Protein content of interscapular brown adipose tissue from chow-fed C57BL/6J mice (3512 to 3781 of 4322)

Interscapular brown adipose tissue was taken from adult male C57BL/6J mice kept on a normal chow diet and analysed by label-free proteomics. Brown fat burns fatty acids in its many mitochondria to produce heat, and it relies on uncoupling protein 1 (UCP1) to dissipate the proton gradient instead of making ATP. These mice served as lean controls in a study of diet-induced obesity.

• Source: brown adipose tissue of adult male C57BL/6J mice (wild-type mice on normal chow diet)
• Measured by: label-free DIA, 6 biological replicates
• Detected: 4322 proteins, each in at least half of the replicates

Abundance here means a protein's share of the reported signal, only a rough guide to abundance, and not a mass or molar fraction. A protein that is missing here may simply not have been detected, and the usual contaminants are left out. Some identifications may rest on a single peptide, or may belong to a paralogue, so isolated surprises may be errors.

Fnbp1: 8.6 ppm; C1qtnf9: 8.6 ppm; Cep170: 8.6 ppm; Ig kappa chain V-II region 26-10 (P01631): 8.6 ppm; Scrib: 8.6 ppm; Kras: 8.6 ppm; Klc2: 8.6 ppm; Fer: 8.5 ppm; Sptlc1: 8.5 ppm; Tmem254: 8.5 ppm; Bri3bp: 8.5 ppm; Supt6h: 8.5 ppm; Pik3r4: 8.5 ppm; Atg5: 8.5 ppm; Erbin: 8.5 ppm; Mtmr2: 8.5 ppm.
Npl: 8.5 ppm; Ears2: 8.5 ppm; Eppk1: 8.5 ppm; Stau1: 8.5 ppm; C2: 8.5 ppm; Hykk: 8.4 ppm; Cmya5: 8.4 ppm; Fmod: 8.4 ppm; Galns: 8.4 ppm; Naa20: 8.4 ppm; Ilrun: 8.4 ppm; Rabl6: 8.4 ppm; Brcc3dc: 8.4 ppm; Bola3: 8.4 ppm; Hdac10: 8.3 ppm; Nemf: 8.3 ppm.
Pter: 8.3 ppm; Wdr11: 8.3 ppm; Ghdc: 8.3 ppm; Mypn: 8.3 ppm; Rab23: 8.3 ppm; Pspc1: 8.3 ppm; Fas: 8.2 ppm; Lrrc40: 8.2 ppm; Svip: 8.2 ppm; Cdk4: 8.2 ppm; Pkp4: 8.2 ppm; Fip1l1: 8.2 ppm; Th: 8.2 ppm; Itm2b: 8.2 ppm; Dhrs7c: 8.2 ppm; Mblac2: 8.2 ppm.
Tefm: 8.2 ppm; Agfg1: 8.2 ppm; Klkb1: 8.2 ppm; Stk38l: 8.2 ppm; Son: 8.1 ppm; Ncoa5: 8.1 ppm; Anp32e: 8.1 ppm; Stat2: 8.1 ppm; Itgb5: 8.1 ppm; Dmac2: 8.1 ppm; Lypla2: 8.1 ppm; Ptpn4: 8.1 ppm; Nup160: 8.1 ppm; Uros: 8.1 ppm; Rprd1b: 8.1 ppm; Rab30: 8 ppm.
Pml: 8 ppm; Pla2g15: 8 ppm; Man2b1: 8 ppm; Birc6: 8 ppm; Triobp: 8 ppm; Slain2: 7.9 ppm; Mad2l1: 7.9 ppm; Spart: 7.9 ppm; Vps16: 7.9 ppm; Scyl1: 7.9 ppm; Uevld: 7.9 ppm; Cidec: 7.9 ppm; Gpat3: 7.9 ppm; Ythdf2: 7.9 ppm; Mapre2: 7.9 ppm; Tspan31: 7.9 ppm.
Dip2a: 7.9 ppm; Cpsf1: 7.9 ppm; Pex7: 7.9 ppm; Nrap: 7.8 ppm; Kif2a: 7.8 ppm; Ptprc: 7.8 ppm; Stx2: 7.8 ppm; C4bpa: 7.8 ppm; Golga4: 7.8 ppm; Celf2: 7.8 ppm; Ofd1: 7.8 ppm; Nde1/Ndel1: 7.8 ppm; Etfbkmt: 7.8 ppm; Fsd2: 7.7 ppm; Exog: 7.7 ppm; Abcb6: 7.7 ppm.
Plin2: 7.7 ppm; Ig heavy chain V region MOPC 47A (P01786): 7.7 ppm; P33monox: 7.7 ppm; Tnpo3: 7.7 ppm; Gpcpd1: 7.7 ppm; Ntaq1: 7.7 ppm; Exoc6: 7.7 ppm; Ppp1r12c: 7.6 ppm; Rint1: 7.6 ppm; Rbm47: 7.6 ppm; Dnajc15: 7.6 ppm; Ptprm: 7.6 ppm; Epx: 7.6 ppm; Hsdl1: 7.6 ppm; Mrpl54: 7.6 ppm; Gucy1a1: 7.6 ppm.
Osbpl8: 7.6 ppm; Cmtr1: 7.6 ppm; Tprg1l: 7.5 ppm; Ifnar2: 7.5 ppm; Apba3: 7.5 ppm; Alcam: 7.5 ppm; Dsp: 7.5 ppm; Ccdc69: 7.5 ppm; Adgrf5: 7.5 ppm; Kifbp: 7.5 ppm; Tm2d2: 7.5 ppm; Tax1bp1: 7.5 ppm; Smyd2: 7.5 ppm; Smarca4: 7.5 ppm; Lyrm7: 7.4 ppm; Srp14: 7.4 ppm.
Myoz3: 7.4 ppm; Pgam5: 7.4 ppm; Dctn6: 7.4 ppm; Tcaf2: 7.4 ppm; Ppp2r5c: 7.4 ppm; Baz1b: 7.4 ppm; Elmod2: 7.4 ppm; Syne2: 7.4 ppm; Pgs1: 7.3 ppm; Sugct: 7.3 ppm; Mtss1: 7.3 ppm; Cpn1: 7.3 ppm; Mocs3: 7.3 ppm; Trp53i11: 7.3 ppm; Abcd4: 7.3 ppm; Sbf1: 7.3 ppm.
Nubp2: 7.3 ppm; Fau: 7.3 ppm; Slc4a4: 7.3 ppm; Bcl2l1: 7.3 ppm; Taok3: 7.3 ppm; Map3k5: 7.2 ppm; Tek/Tie1/Musk: 7.2 ppm; Phka2: 7.2 ppm; Lipt1: 7.2 ppm; Snrpa: 7.2 ppm; Rab3gap2: 7.2 ppm; Ly6c1: 7.2 ppm; Mtpn: 7.2 ppm; Hcls1: 7.2 ppm; Luc7l3: 7.2 ppm; Lgals3bp: 7.1 ppm.
Kif1c: 7.1 ppm; Ube2e1/Ube2e3/Ube2e2: 7.1 ppm; Fam20b: 7.1 ppm; Prpf38a: 7.1 ppm; Ate1: 7.1 ppm; Me2: 7.1 ppm; Ncbp1: 7.1 ppm; Nop58: 7.1 ppm; Rbbp9: 7.1 ppm; C1qa: 7.1 ppm; Tbc1d5: 7 ppm; F12: 7 ppm; Myd88: 7 ppm; Dock7: 7 ppm; Pgm2l1: 7 ppm; Alg14: 7 ppm.
Gosr1: 7 ppm; Cnn2: 7 ppm; Xab2: 7 ppm; Akap10: 7 ppm; Pxmp2: 7 ppm; Man2b2: 7 ppm; Rps6ka5: 6.9 ppm; Luc7l: 6.9 ppm; Mpp7: 6.9 ppm; Raver1: 6.9 ppm; Itsn2: 6.9 ppm; Cc2d1b: 6.9 ppm; Ykt6: 6.8 ppm; Cnpy4: 6.8 ppm; Phkg2: 6.8 ppm; Tbc1d14: 6.8 ppm.
Qrich1: 6.8 ppm; Cyp2f2: 6.8 ppm; Lrba: 6.8 ppm; Tor1aip1: 6.8 ppm; Synj2bp: 6.8 ppm; Odr4: 6.8 ppm; Fkbp15: 6.8 ppm; Smpd4: 6.8 ppm; Gpx8: 6.8 ppm; Commd1: 6.7 ppm; Tgfbr3: 6.7 ppm; Drap1: 6.7 ppm; Robo4: 6.7 ppm; Serf1/Serf2: 6.7 ppm; Wdr13: 6.7 ppm; Tor1aip2: 6.7 ppm.
Clasp1: 6.7 ppm; Rbm12: 6.7 ppm; Sult1a1: 6.7 ppm; Dcun1d3: 6.7 ppm; Rftn1: 6.7 ppm; Cdk11b: 6.7 ppm; Lsm12: 6.7 ppm; Polr2j: 6.6 ppm; Minpp1: 6.6 ppm; Map1lc3a: 6.6 ppm; Abca1: 6.6 ppm; Oxld1: 6.6 ppm; Rasl12: 6.6 ppm; Nelfb: 6.6 ppm; Ifih1: 6.6 ppm; Yipf5: 6.6 ppm.
Syn1: 6.6 ppm; B2m: 6.6 ppm; Elmo1: 6.5 ppm; Nub1: 6.5 ppm; Smad5: 6.5 ppm; Dym: 6.5 ppm; Agps: 6.5 ppm; Tor3a: 6.5 ppm; Gnpnat1: 6.5 ppm; Serpina10: 6.5 ppm; Insr: 6.5 ppm; Sumf2: 6.5 ppm; Dock6: 6.5 ppm; Ufsp2: 6.5 ppm; Ints11: 6.5 ppm; Pde4d: 6.4 ppm.
Trip12: 6.4 ppm; Ppp1r21: 6.4 ppm; Sdf2l1: 6.4 ppm; Fxr1: 6.4 ppm; Rabep1: 6.3 ppm; Fkbp11: 6.3 ppm; Tra2a: 6.3 ppm; Dohh: 6.3 ppm; Gpkow: 6.3 ppm; Dnajc25: 6.3 ppm; Speg: 6.3 ppm; Clcc1: 6.3 ppm; Fus: 6.3 ppm; Stard5: 6.2 ppm; Pik3r1: 6.2 ppm; Masp2: 6.2 ppm.
Gramd4: 6.2 ppm; Tmem192: 6.2 ppm; Hikeshi: 6.2 ppm; Washc5: 6.2 ppm; Gabarapl2: 6.2 ppm; Tgtp2/Tgtp1: 6.2 ppm; Csnk1e: 6.2 ppm; Homer3: 6.2 ppm; Hpf1: 6.2 ppm; Smtn: 6.2 ppm; Stag1: 6.1 ppm; Mrpl14: 6.1 ppm; Arih2: 6.1 ppm; Frg1: 6.1 ppm.